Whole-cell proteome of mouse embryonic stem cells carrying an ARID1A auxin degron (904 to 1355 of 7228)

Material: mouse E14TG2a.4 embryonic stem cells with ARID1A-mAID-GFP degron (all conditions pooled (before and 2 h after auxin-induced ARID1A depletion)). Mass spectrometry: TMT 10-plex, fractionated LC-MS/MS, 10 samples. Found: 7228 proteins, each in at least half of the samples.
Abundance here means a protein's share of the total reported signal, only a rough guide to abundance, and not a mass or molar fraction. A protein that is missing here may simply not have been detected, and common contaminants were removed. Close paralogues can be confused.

rank,gene,name,abundance (%)
904,Cdk2,Cyclin-dependent kinase 2,0.027
905,Rnmt,mRNA cap guanine-N(7) methyltransferase,0.026
906,Zc3h15,Zinc finger CCCH domain-containing protein 15,0.026
907,Naca,"Nascent polypeptide-associated complex subunit alpha, muscle-specific form",0.026
908,Prkdc,DNA-dependent protein kinase catalytic subunit,0.026
909,Chd8,Chromodomain-helicase-DNA-binding protein 8,0.026
910,Pml,Protein PML,0.026
911,Septin11,Septin-11,0.026
912,Znf462,Zinc finger protein 462,0.026
913,Trim71,E3 ubiquitin-protein ligase TRIM71,0.026
914,Snx2,Sorting nexin-2,0.026
915,Cops5,COP9 signalosome complex subunit 5,0.026
916,Nol6,Nucleolar protein 6,0.026
917,Srp54,Signal recognition particle subunit SRP54,0.026
918,Psmb2,Proteasome subunit beta type-2,0.026
919,Ltn1,E3 ubiquitin-protein ligase listerin,0.026
920,Otud4,OTU domain-containing protein 4,0.026
921,Eloc,Elongin-C,0.026
922,Pcm1,Pericentriolar material 1 protein,0.026
923,Cul2,Cullin-2,0.026
924,Baz2a,Bromodomain adjacent to zinc finger domain protein 2A,0.026
925,Gfm1,"Elongation factor G, mitochondrial",0.026
926,Ubr5,E3 ubiquitin-protein ligase UBR5,0.026
927,Puf60,Poly(U)-binding-splicing factor PUF60,0.026
928,Mphosph10,U3 small nucleolar ribonucleoprotein protein MPP10,0.026
929,Hnrnpdl,Heterogeneous nuclear ribonucleoprotein D-like,0.026
930,Dlgap5,Disks large-associated protein 5,0.026
931,Dhfr,Dihydrofolate reductase,0.026
932,Bzw2,eIF5-mimic protein 1,0.026
933,Crip1,Cysteine-rich protein 1,0.026
934,Pc,"Pyruvate carboxylase, mitochondrial",0.025
935,Pwp2,Periodic tryptophan protein 2 homolog,0.025
936,Trip10,Cdc42-interacting protein 4,0.025
937,Ebna1bp2,Probable rRNA-processing protein EBP2,0.025
938,Nol11,Nucleolar protein 11,0.025
939,Gtse1,G2 and S phase-expressed protein 1,0.025
940,Zc3h11a,Zinc finger CCCH domain-containing protein 11A,0.025
941,Gtf2f2,General transcription factor IIF subunit 2,0.025
942,Aldh18a1,Delta-1-pyrroline-5-carboxylate synthase,0.025
943,Cox5b,"Cytochrome c oxidase subunit 5B, mitochondrial",0.025
944,Actc1/Acta1/Acta2/…,"Actin, alpha cardiac muscle 1",0.025
945,Ccar2,Cell cycle and apoptosis regulator protein 2,0.025
946,Ythdf3,YTH domain-containing family protein 3,0.025
947,Cul1,Cullin-1,0.025
948,Hirip3,HIRA-interacting protein 3,0.025
949,Ppp5c,Serine/threonine-protein phosphatase 5,0.025
950,Rbbp4,Histone-binding protein RBBP4,0.025
951,Coro1b,Coronin-1B,0.025
952,Psmd14,26S proteasome non-ATPase regulatory subunit 14,0.025
953,Ranbp3,Ran-binding protein 3,0.025
954,Utp4,U3 small nucleolar RNA-associated protein 4 homolog,0.025
955,Drg1,Developmentally-regulated GTP-binding protein 1,0.025
956,Ppp2r1b,Serine/threonine-protein phosphatase 2A 65 kDa regulatory subunit A beta isoform,0.025
957,Tomm34,Mitochondrial import receptor subunit TOM34,0.025
958,Slc12a7,Solute carrier family 12 member 7,0.025
959,Dnmt3b,DNA (cytosine-5)-methyltransferase 3B,0.025
960,Acad9,"Complex I assembly factor ACAD9, mitochondrial",0.025
961,Pus7,Pseudouridylate synthase 7 homolog,0.025
962,Srp68,Signal recognition particle subunit SRP68,0.025
963,Uqcrb,Cytochrome b-c1 complex subunit 7,0.025
964,Anapc1,Anaphase-promoting complex subunit 1,0.025
965,Snrpa1,U2 small nuclear ribonucleoprotein A',0.025
966,Zw10,Centromere/kinetochore protein zw10 homolog,0.025
967,Gnpda1,Glucosamine-6-phosphate deaminase 1,0.025
968,Rps24,Small ribosomal subunit protein eS24,0.025
969,Rnh1,Ribonuclease inhibitor,0.025
970,Cobl,Protein cordon-bleu,0.025
971,Metap1,Methionine aminopeptidase 1,0.024
972,Itpa,Inosine triphosphate pyrophosphatase,0.024
973,Sf1,Splicing factor 1,0.024
974,Enah,Protein enabled homolog,0.024
975,Tmpo,"Lamina-associated polypeptide 2, isoforms alpha/zeta",0.024
976,Usp14,Ubiquitin carboxyl-terminal hydrolase 14,0.024
977,Ncbp1,Nuclear cap-binding protein subunit 1,0.024
978,Sec13,Protein SEC13 homolog,0.024
979,Mms19,MMS19 nucleotide excision repair protein homolog,0.024
980,Erp44,Endoplasmic reticulum resident protein 44,0.024
981,Atp6v1b2,"V-type proton ATPase subunit B, brain isoform",0.024
982,Anxa11,Annexin A11,0.024
983,Nudt5,ADP-sugar pyrophosphatase,0.024
984,Vps4b,Vacuolar protein sorting-associated protein 4B,0.024
985,Psap,Prosaposin,0.024
986,Atad3a,ATPase family AAA domain-containing protein 3A,0.024
987,Zpr1,Zinc finger protein ZPR1,0.024
988,Drg2,Developmentally-regulated GTP-binding protein 2,0.024
989,Rbpj,Recombining binding protein suppressor of hairless,0.024
990,Lactb2,Endoribonuclease LACTB2,0.024
991,Ndufv1,"NADH dehydrogenase [ubiquinone] flavoprotein 1, mitochondrial",0.024
992,Rfc1,Replication factor C subunit 1,0.024
993,Dst,Dystonin,0.024
994,Tacc3,Transforming acidic coiled-coil-containing protein 3,0.024
995,Dlat,"Dihydrolipoyllysine-residue acetyltransferase component of pyruvate dehydrogenase complex, mitochondrial",0.024
996,Nup88,Nuclear pore complex protein Nup88,0.024
997,Prpf4,U4/U6 small nuclear ribonucleoprotein Prp4,0.024
998,Arhgdia,Rho GDP-dissociation inhibitor 1,0.024
999,Wdr82,WD repeat-containing protein 82,0.024
1000,Uchl3/Uchl4,Ubiquitin carboxyl-terminal hydrolase isozyme L3,0.024
1001,Senp3,Sentrin-specific protease 3,0.024
1002,Psme1,Proteasome activator complex subunit 1,0.024
1003,Vps29,Vacuolar protein sorting-associated protein 29,0.024
1004,Ncaph,Condensin complex subunit 2,0.024
1005,Npm3,Nucleoplasmin-3,0.024
1006,Ltv1,Protein LTV1 homolog,0.024
1007,Pfdn1,Prefoldin subunit 1,0.024
1008,Rhoa,Transforming protein RhoA,0.024
1009,Tbca,Tubulin-specific chaperone A,0.023
1010,Edf1,Endothelial differentiation-related factor 1,0.023
1011,Aqr,RNA helicase aquarius,0.023
1012,Ppwd1,Peptidylprolyl isomerase domain and WD repeat-containing protein 1,0.023
1013,Actr3,Actin-related protein 3,0.023
1014,Ube2i,SUMO-conjugating enzyme UBC9,0.023
1015,Dnpep,Aspartyl aminopeptidase,0.023
1016,Polr1a,DNA-directed RNA polymerase I subunit RPA1,0.023
1017,Acot9/Acot10,"Acyl-coenzyme A thioesterase 9, mitochondrial",0.023
1018,Acy1,Aminoacylase-1,0.023
1019,Hmgcs1,"Hydroxymethylglutaryl-CoA synthase, cytoplasmic",0.023
1020,Rab11b,Ras-related protein Rab-11B,0.023
1021,Tpm3,Tropomyosin alpha-3 chain,0.023
1022,Prpf31,U4/U6 small nuclear ribonucleoprotein Prp31,0.023
1023,Ccnb1,G2/mitotic-specific cyclin-B1,0.023
1024,Cops2,COP9 signalosome complex subunit 2,0.023
1025,Cfdp1,Craniofacial development protein 1,0.023
1026,Ap2a2,AP-2 complex subunit alpha-2,0.023
1027,Arhgap1,Rho GTPase-activating protein 1,0.023
1028,Acaca,Acetyl-CoA carboxylase 1,0.023
1029,Fam169a,Soluble lamin-associated protein of 75 kDa,0.023
1030,Agps,"Alkyldihydroxyacetonephosphate synthase, peroxisomal",0.023
1031,Eml4,Echinoderm microtubule-associated protein-like 4,0.023
1032,Ddx20,Probable ATP-dependent RNA helicase DDX20,0.023
1033,Dtymk,Thymidylate kinase,0.023
1034,Sdhb,"Succinate dehydrogenase [ubiquinone] iron-sulfur subunit, mitochondrial",0.023
1035,Metap2,Methionine aminopeptidase 2,0.023
1036,Ctdp1,RNA polymerase II subunit A C-terminal domain phosphatase,0.023
1037,Pdcd5,Programmed cell death protein 5,0.023
1038,Aatf,Protein AATF,0.023
1039,Fabp3,"Fatty acid-binding protein, heart",0.023
1040,Wdr46,WD repeat-containing protein 46,0.023
1041,Ubr2,E3 ubiquitin-protein ligase UBR2,0.023
1042,Ctr9,RNA polymerase-associated protein CTR9 homolog,0.023
1043,Ppp2ca,Serine/threonine-protein phosphatase 2A catalytic subunit alpha isoform,0.023
1044,Arpc2,Actin-related protein 2/3 complex subunit 2,0.023
1045,Cyrib,CYFIP-related Rac1 interactor B,0.023
1046,Polr2c,DNA-directed RNA polymerase II subunit RPB3,0.023
1047,Gtf2i,General transcription factor II-I,0.023
1048,Ipo11,Importin-11,0.023
1049,Elac2,Zinc phosphodiesterase ELAC protein 2,0.023
1050,Las1l,Ribosomal biogenesis protein LAS1L,0.023
1051,Nmt1,Glycylpeptide N-tetradecanoyltransferase 1,0.023
1052,Grwd1,Glutamate-rich WD repeat-containing protein 1,0.022
1053,Clic4,Chloride intracellular channel protein 4,0.022
1054,Nsd1,"Histone-lysine N-methyltransferase, H3 lysine-36 specific",0.022
1055,Map1s,Microtubule-associated protein 1S,0.022
1056,Cops4,COP9 signalosome complex subunit 4,0.022
1057,Sgta,Small glutamine-rich tetratricopeptide repeat-containing protein alpha,0.022
1058,Imp4,U3 small nucleolar ribonucleoprotein protein IMP4,0.022
1059,Stoml2,"Stomatin-like protein 2, mitochondrial",0.022
1060,Cwc15,Spliceosome-associated protein CWC15 homolog,0.022
1061,Rps21,Small ribosomal subunit protein eS21,0.022
1062,Aldh7a1,Alpha-aminoadipic semialdehyde dehydrogenase,0.022
1063,Dlst,"Dihydrolipoyllysine-residue succinyltransferase component of 2-oxoglutarate dehydrogenase complex, mitochondrial",0.022
1064,Gsr,"Glutathione reductase, mitochondrial",0.022
1065,Ddx24,ATP-dependent RNA helicase DDX24,0.022
1066,Pdlim1,PDZ and LIM domain protein 1,0.022
1067,Ints3,Integrator complex subunit 3,0.022
1068,Xpo4,Exportin-4,0.022
1069,Bag6,Large proline-rich protein BAG6,0.022
1070,Tyms,Thymidylate synthase,0.022
1071,Adnp,Activity-dependent neuroprotector homeobox protein,0.022
1072,Pcnp,PEST proteolytic signal-containing nuclear protein,0.022
1073,Acads,"Short-chain specific acyl-CoA dehydrogenase, mitochondrial",0.022
1074,Dctn2,Dynactin subunit 2,0.022
1075,Ddx6,Probable ATP-dependent RNA helicase DDX6,0.022
1076,Riox2,Ribosomal oxygenase 2,0.022
1077,Ppp6c,Serine/threonine-protein phosphatase 6 catalytic subunit,0.022
1078,Pacsin2,Protein kinase C and casein kinase substrate in neurons protein 2,0.022
1079,Pura,Transcriptional activator protein Pur-alpha,0.022
1080,Pycr2,Pyrroline-5-carboxylate reductase 2,0.022
1081,Capza2,F-actin-capping protein subunit alpha-2,0.022
1082,Cox4i1,"Cytochrome c oxidase subunit 4 isoform 1, mitochondrial",0.022
1083,Orc3,Origin recognition complex subunit 3,0.022
1084,Snrnp40,U5 small nuclear ribonucleoprotein 40 kDa protein,0.022
1085,Ddx47,Probable ATP-dependent RNA helicase DDX47,0.022
1086,Rttn,Rotatin,0.022
1087,Paf1,RNA polymerase II-associated factor 1 homolog,0.022
1088,Usp4,Ubiquitin carboxyl-terminal hydrolase 4,0.022
1089,Rps12,Small ribosomal subunit protein eS12,0.022
1090,Mcmbp,Mini-chromosome maintenance complex-binding protein,0.021
1091,Cdc42,Cell division control protein 42 homolog,0.021
1092,Kpna3,Importin subunit alpha-4,0.021
1093,Ago2,Protein argonaute-2,0.021
1094,Rpf2,Ribosome production factor 2 homolog,0.021
1095,Myo1c,Unconventional myosin-Ic,0.021
1096,Rbm27,RNA-binding protein 27,0.021
1097,Mtor,Serine/threonine-protein kinase mTOR,0.021
1098,Prpf3,U4/U6 small nuclear ribonucleoprotein Prp3,0.021
1099,Tra2b,Transformer-2 protein homolog beta,0.021
1100,Snx12,Sorting nexin-12,0.021
1101,Setdb1,Histone-lysine N-methyltransferase SETDB1,0.021
1102,Pdxdc1,Pyridoxal-dependent decarboxylase domain-containing protein 1,0.021
1103,Cox6b1,Cytochrome c oxidase subunit 6B1,0.021
1104,Chordc1,Cysteine and histidine-rich domain-containing protein 1,0.021
1105,Ttk,Dual specificity protein kinase TTK,0.021
1106,Ctnnbl1,Beta-catenin-like protein 1,0.021
1107,Ddx19a,ATP-dependent RNA helicase DDX19A,0.021
1108,Rps26,Small ribosomal subunit protein eS26,0.021
1109,Noc3l,Nucleolar complex protein 3 homolog,0.021
1110,Gatad2b,Transcriptional repressor p66-beta,0.021
1111,Bysl,Bystin,0.021
1112,Dnajc2,DnaJ homolog subfamily C member 2,0.021
1113,Timm44,Mitochondrial import inner membrane translocase subunit TIM44,0.021
1114,Tubb2b,Tubulin beta-2B chain,0.021
1115,Itga6,Integrin alpha-6,0.021
1116,Sde2,Splicing regulator SDE2,0.021
1117,Gatad2a,Transcriptional repressor p66 alpha,0.021
1118,Yes1,Tyrosine-protein kinase Yes,0.021
1119,Sart1,U4/U6.U5 tri-snRNP-associated protein 1,0.021
1120,Rbm15,RNA-binding protein 15,0.021
1121,Tbcb,Tubulin-folding cofactor B,0.021
1122,Tbcd,Tubulin-specific chaperone D,0.021
1123,Lima1,LIM domain and actin-binding protein 1,0.021
1124,Pgls,6-phosphogluconolactonase,0.021
1125,Orc1,Origin recognition complex subunit 1,0.021
1126,Por,NADPH--cytochrome P450 reductase,0.021
1127,Bcat1,"Branched-chain-amino-acid aminotransferase, cytosolic",0.021
1128,Jmjd1c,Probable JmjC domain-containing histone demethylation protein 2C,0.021
1129,Nckap1,Nck-associated protein 1,0.021
1130,Mtdh,Protein LYRIC,0.021
1131,Gnl2,Nucleolar GTP-binding protein 2,0.021
1132,Orc5,Origin recognition complex subunit 5,0.021
1133,Itgb1,Integrin beta-1,0.021
1134,Msto1,Protein misato homolog 1,0.021
1135,Ddx10,Probable ATP-dependent RNA helicase DDX10,0.021
1136,Qdpr,Dihydropteridine reductase,0.021
1137,Kif20b,Kinesin-like protein KIF20B,0.021
1138,Znf638,Zinc finger protein 638,0.021
1139,Wdtc1,WD and tetratricopeptide repeats protein 1,0.021
1140,Impa1,Inositol monophosphatase 1,0.021
1141,Pald1,Paladin,0.02
1142,Uqcrfs1,"Cytochrome b-c1 complex subunit Rieske, mitochondrial",0.02
1143,Ephx2,Bifunctional epoxide hydrolase 2,0.02
1144,Rbm17,Splicing factor 45,0.02
1145,Arpc1b,Actin-related protein 2/3 complex subunit 1B,0.02
1146,Bsg,Basigin,0.02
1147,Ubqln1,Ubiquilin-1,0.02
1148,U2af1,Splicing factor U2AF 35 kDa subunit,0.02
1149,Ppp6r3,Serine/threonine-protein phosphatase 6 regulatory subunit 3,0.02
1150,Clasp1,CLIP-associating protein 1,0.02
1151,Nop16,Nucleolar protein 16,0.02
1152,Krr1,KRR1 small subunit processome component homolog,0.02
1153,Mphosph8,M-phase phosphoprotein 8,0.02
1154,Cyb5a,Cytochrome b5,0.02
1155,Clta,Clathrin light chain A,0.02
1156,Znf207,BUB3-interacting and GLEBS motif-containing protein ZNF207,0.02
1157,Rpl22,Large ribosomal subunit protein eL22,0.02
1158,Ada,Adenosine deaminase,0.02
1159,Rrs1,Ribosome biogenesis regulatory protein homolog,0.02
1160,Scp2,Sterol carrier protein 2,0.02
1161,Dlg1,Disks large homolog 1,0.02
1162,Chd1,Chromodomain-helicase-DNA-binding protein 1,0.02
1163,Eif2b4,Translation initiation factor eIF2B subunit delta,0.02
1164,Celf1,CUGBP Elav-like family member 1,0.02
1165,Cpsf3,Cleavage and polyadenylation specificity factor subunit 3,0.02
1166,Aspscr1,Tether containing UBX domain for GLUT4,0.02
1167,Snrpd1,Small nuclear ribonucleoprotein Sm D1,0.02
1168,Lamb1,Laminin subunit beta-1,0.02
1169,Zmym2,Zinc finger MYM-type protein 2,0.02
1170,Timm50,Mitochondrial import inner membrane translocase subunit TIM50,0.02
1171,Nelfa,Negative elongation factor A,0.02
1172,Nudt21,Cleavage and polyadenylation specificity factor subunit 5,0.02
1173,Polr1b,DNA-directed RNA polymerase I subunit RPA2,0.02
1174,Cip2a,Protein CIP2A,0.02
1175,Nln,"Neurolysin, mitochondrial",0.02
1176,Faf1,FAS-associated factor 1,0.02
1177,Pgm3,Phosphoacetylglucosamine mutase,0.02
1178,Lrrc47,Leucine-rich repeat-containing protein 47,0.02
1179,Pak2,Serine/threonine-protein kinase PAK 2,0.02
1180,Atp6v1e1,V-type proton ATPase subunit E 1,0.02
1181,Surf6,Surfeit locus protein 6,0.02
1182,Pfdn2,Prefoldin subunit 2,0.02
1183,Prkcsh,Glucosidase 2 subunit beta,0.02
1184,Pwp1,Periodic tryptophan protein 1 homolog,0.02
1185,Map2k2,Dual specificity mitogen-activated protein kinase kinase 2,0.02
1186,Vat1,Synaptic vesicle membrane protein VAT-1 homolog,0.02
1187,Cbx3,Chromobox protein homolog 3,0.02
1188,Uqcrh,"Cytochrome b-c1 complex subunit 6, mitochondrial",0.02
1189,Cpsf6,Cleavage and polyadenylation specificity factor subunit 6,0.02
1190,Adprh,ADP-ribosylhydrolase ARH1,0.02
1191,Sfr1,Swi5-dependent recombination DNA repair protein 1 homolog,0.02
1192,Ppp1r7,Protein phosphatase 1 regulatory subunit 7,0.02
1193,Nol10,Nucleolar protein 10,0.02
1194,Ik,Protein Red,0.02
1195,Sltm,SAFB-like transcription modulator,0.02
1196,Nup85,Nuclear pore complex protein Nup85,0.02
1197,Ptpn23,Tyrosine-protein phosphatase non-receptor type 23,0.02
1198,Usp28,Ubiquitin carboxyl-terminal hydrolase 28,0.02
1199,Topbp1,DNA topoisomerase 2-binding protein 1,0.02
1200,Usp15,Ubiquitin carboxyl-terminal hydrolase 15,0.02
1201,Vbp1,Prefoldin subunit 3,0.02
1202,Nisch,Nischarin,0.02
1203,Kdm3b,Lysine-specific demethylase 3B,0.02
1204,Kdm3a,Lysine-specific demethylase 3A,0.019
1205,Sh3gl1,Endophilin-A2,0.019
1206,Ppil1,Peptidyl-prolyl cis-trans isomerase-like 1,0.019
1207,Mvp,Major vault protein,0.019
1208,Hpf1,Histone PARylation factor 1,0.019
1209,Champ1,Chromosome alignment-maintaining phosphoprotein 1,0.019
1210,Dnm2,Dynamin-2,0.019
1211,Stt3a,Dolichyl-diphosphooligosaccharide--protein glycosyltransferase subunit STT3A,0.019
1212,Cab39,Calcium-binding protein 39,0.019
1213,Chmp4b,Charged multivesicular body protein 4b,0.019
1214,Fbxo22,F-box only protein 22,0.019
1215,Ect2,Protein ECT2,0.019
1216,Rcor2,REST corepressor 2,0.019
1217,Cox6c,Cytochrome c oxidase subunit 6C,0.019
1218,Eif3j2/Eif3j1,Eukaryotic translation initiation factor 3 subunit J-B,0.019
1219,G6pdx,Glucose-6-phosphate 1-dehydrogenase X,0.019
1220,Cep55,Centrosomal protein of 55 kDa,0.019
1221,Ythdf2,YTH domain-containing family protein 2,0.019
1222,Rtf1,RNA polymerase-associated protein RTF1 homolog,0.019
1223,Znf622,Cytoplasmic 60S subunit biogenesis factor ZNF622,0.019
1224,Tpm4,Tropomyosin alpha-4 chain,0.019
1225,Arih1,E3 ubiquitin-protein ligase ARIH1,0.019
1226,Cul5,Cullin-5,0.019
1227,Stag1,Cohesin subunit SA-1,0.019
1228,Copg2,Coatomer subunit gamma-2,0.019
1229,Hmbs,Porphobilinogen deaminase,0.019
1230,Pafah1b1,Platelet-activating factor acetylhydrolase IB subunit beta,0.019
1231,Me2,"NAD-dependent malic enzyme, mitochondrial",0.019
1232,Xab2,Pre-mRNA-splicing factor SYF1,0.019
1233,Nfatc2ip,NFATC2-interacting protein,0.019
1234,Ciapin1,Anamorsin,0.019
1235,Tp53bp1,TP53-binding protein 1,0.019
1236,Atp5pb,"ATP synthase peripheral stalk subunit b, mitochondrial",0.019
1237,Nomo1,BOS complex subunit NOMO1,0.019
1238,Acat2,"Acetyl-CoA acetyltransferase, cytosolic",0.019
1239,Nup37,Nucleoporin Nup37,0.019
1240,Zmym4,Zinc finger MYM-type protein 4,0.019
1241,Eif3m,Eukaryotic translation initiation factor 3 subunit M,0.019
1242,Epha2,Ephrin type-A receptor 2,0.019
1243,Vrk1,Serine/threonine-protein kinase VRK1,0.019
1244,Tbrg4,FAST kinase domain-containing protein 4,0.019
1245,Nup62,Nuclear pore glycoprotein p62,0.019
1246,Psmd5,26S proteasome non-ATPase regulatory subunit 5,0.019
1247,Tet1,Methylcytosine dioxygenase TET1,0.019
1248,Ppp1r10,Serine/threonine-protein phosphatase 1 regulatory subunit 10,0.019
1249,Tmed10,Transmembrane emp24 domain-containing protein 10,0.019
1250,Wdr77,Methylosome protein WDR77,0.019
1251,Txlna,Alpha-taxilin,0.019
1252,Ttll12,Tubulin--tyrosine ligase-like protein 12,0.019
1253,Csnk2a2,Casein kinase II subunit alpha',0.019
1254,Magoh/Magohb,Protein mago nashi homolog,0.019
1255,Esrrb,Steroid hormone receptor ERR2,0.019
1256,Aimp1,Aminoacyl tRNA synthase complex-interacting multifunctional protein 1,0.019
1257,Ythdf1,YTH domain-containing family protein 1,0.019
1258,Gigyf2,GRB10-interacting GYF protein 2,0.019
1259,Edc3,Enhancer of mRNA-decapping protein 3,0.019
1260,Ybx3,Y-box-binding protein 3,0.019
1261,Smarcad1,SWI/SNF-related matrix-associated actin-dependent regulator of chromatin subfamily A containing DEAD/H box 1,0.018
1262,Mta1,Metastasis-associated protein MTA1,0.018
1263,Snrpd3,Small nuclear ribonucleoprotein Sm D3,0.018
1264,Suclg2,"Succinate--CoA ligase [GDP-forming] subunit beta, mitochondrial",0.018
1265,Fau,Ubiquitin-like FUBI-ribosomal protein eS30 fusion protein,0.018
1266,Ppp4r3a,Serine/threonine-protein phosphatase 4 regulatory subunit 3A,0.018
1267,Rbm26,RNA-binding protein 26,0.018
1268,Snw1,SNW domain-containing protein 1,0.018
1269,Sec16a,Protein transport protein Sec16A,0.018
1270,Hypk,Huntingtin-interacting protein K,0.018
1271,Cbr1,Carbonyl reductase [NADPH] 1,0.018
1272,Gdi1,Rab GDP dissociation inhibitor alpha,0.018
1273,Tbl1x,F-box-like/WD repeat-containing protein TBL1X,0.018
1274,Rrp1,Ribosomal RNA processing protein 1 homolog A,0.018
1275,Iars2,"Isoleucine--tRNA ligase, mitochondrial",0.018
1276,Cenpe,Centromere-associated protein E,0.018
1277,Smpd4,Sphingomyelin phosphodiesterase 4,0.018
1278,Sucla2,"Succinate--CoA ligase [ADP-forming] subunit beta, mitochondrial",0.018
1279,Arhgef1,Rho guanine nucleotide exchange factor 1,0.018
1280,Dcaf13,DDB1- and CUL4-associated factor 13,0.018
1281,Samhd1,Deoxynucleoside triphosphate triphosphohydrolase SAMHD1,0.018
1282,Tcea1,Transcription elongation factor A protein 1,0.018
1283,Ap1g1,AP-1 complex subunit gamma-1,0.018
1284,Bola2,BolA-like protein 2,0.018
1285,Atp6v1c1,V-type proton ATPase subunit C 1,0.018
1286,Rpap3,RNA polymerase II-associated protein 3,0.018
1287,Echs1,"Enoyl-CoA hydratase, mitochondrial",0.018
1288,Pbrm1,Protein polybromo-1,0.018
1289,Gstp1,Glutathione S-transferase P 1,0.018
1290,Atp6v1h,V-type proton ATPase subunit H,0.018
1291,Ddx54,ATP-dependent RNA helicase DDX54,0.018
1292,Eif4e,Eukaryotic translation initiation factor 4E,0.018
1293,Smarcd1,SWI/SNF-related matrix-associated actin-dependent regulator of chromatin subfamily D member 1,0.018
1294,Top2b,DNA topoisomerase 2-beta,0.018
1295,Marcksl1,MARCKS-related protein,0.018
1296,Kif20a,Kinesin-like protein KIF20A,0.018
1297,Polr3b,DNA-directed RNA polymerase III subunit RPC2,0.018
1298,Rfc5,Replication factor C subunit 5,0.018
1299,Pepd,Xaa-Pro dipeptidase,0.018
1300,Apip,Methylthioribulose-1-phosphate dehydratase,0.018
1301,Cdk12,Cyclin-dependent kinase 12,0.018
1302,Nol9,Polynucleotide 5'-hydroxyl-kinase NOL9,0.018
1303,Slc25a1,"Tricarboxylate transport protein, mitochondrial",0.018
1304,Pfkp,"ATP-dependent 6-phosphofructokinase, platelet type",0.018
1305,Rai14,Ankycorbin,0.018
1306,Erp29,Endoplasmic reticulum resident protein 29,0.018
1307,Thumpd1,THUMP domain-containing protein 1,0.018
1308,Rpa2,Replication protein A 32 kDa subunit,0.018
1309,Trrap,Transformation/transcription domain-associated protein,0.018
1310,Ppm1b,Protein phosphatase 1B,0.018
1311,Pfdn5,Prefoldin subunit 5,0.018
1312,Nans,N-acetylneuraminate-9-phosphate synthase,0.018
1313,Stat3,Signal transducer and activator of transcription 3,0.018
1314,Bub3,Mitotic checkpoint protein BUB3,0.018
1315,Fanci,Fanconi anemia group I protein homolog,0.018
1316,Mcm3ap,Germinal-center associated nuclear protein,0.018
1317,Erh,Enhancer of rudimentary homolog,0.017
1318,Sgpl1,Sphingosine-1-phosphate lyase 1,0.017
1319,Noc4l,Nucleolar complex protein 4 homolog,0.017
1320,Ptcd3,Small ribosomal subunit protein mS39,0.017
1321,Larp4,La-related protein 4,0.017
1322,Actl6a,Actin-like protein 6A,0.017
1323,Zscan4f,Zinc finger and SCAN domain containing protein 4F,0.017
1324,Cit,Citron Rho-interacting kinase,0.017
1325,Bcam,Basal cell adhesion molecule,0.017
1326,Glg1,Golgi apparatus protein 1,0.017
1327,Armc10,Armadillo repeat-containing protein 10,0.017
1328,Hk1,Hexokinase-1,0.017
1329,Psmb6,Proteasome subunit beta type-6,0.017
1330,Lypla1,Acyl-protein thioesterase 1,0.017
1331,Prrc2a,Protein PRRC2A,0.017
1332,Capzb,F-actin-capping protein subunit beta,0.017
1333,Polr1c,DNA-directed RNA polymerases I and III subunit RPAC1,0.017
1334,Sf3b4,Splicing factor 3B subunit 4,0.017
1335,Lig3,DNA ligase 3,0.017
1336,Actr2,Actin-related protein 2,0.017
1337,Trmt1,tRNA (guanine(26)-N(2))-dimethyltransferase,0.017
1338,Rcn1,Reticulocalbin-1,0.017
1339,Nxf1,Nuclear RNA export factor 1,0.017
1340,Ndufa10,"NADH dehydrogenase [ubiquinone] 1 alpha subcomplex subunit 10, mitochondrial",0.017
1341,Hectd1,E3 ubiquitin-protein ligase HECTD1,0.017
1342,Itpr3,"Inositol 1,4,5-trisphosphate-gated calcium channel ITPR3",0.017
1343,Kif2a,Kinesin-like protein KIF2A,0.017
1344,Trmt112,Multifunctional methyltransferase subunit TRM112-like protein,0.017
1345,Zcchc8,Zinc finger CCHC domain-containing protein 8,0.017
1346,Lsg1,Large subunit GTPase 1 homolog,0.017
1347,Pmpca,Mitochondrial-processing peptidase subunit alpha,0.017
1348,Washc2,WASH complex subunit 2,0.017
1349,FAM120A,Constitutive coactivator of PPAR-gamma-like protein 1,0.017
1350,Incenp,Inner centromere protein,0.017
1351,Prpsap2,Phosphoribosyl pyrophosphate synthase-associated protein 2,0.017
1352,Pou5f1,"POU domain, class 5, transcription factor 1",0.017
1353,Resf1,Retroelement silencing factor 1,0.017
1354,Eif3k,Eukaryotic translation initiation factor 3 subunit K,0.017
1355,Jph4,Junctophilin-4,0.017